Sus scrofa XP_020920404.1 – supervillin isoform X1

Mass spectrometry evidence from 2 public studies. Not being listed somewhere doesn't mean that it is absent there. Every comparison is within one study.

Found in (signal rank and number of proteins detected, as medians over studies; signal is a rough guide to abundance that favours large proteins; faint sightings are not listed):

* skeletal muscle (thigh) — #790 of 1700 (1 study)
* skeletal muscle — #860 of 1400 (1 study)
* skeletal muscle (upper arm) — #910 of 1600 (1 study)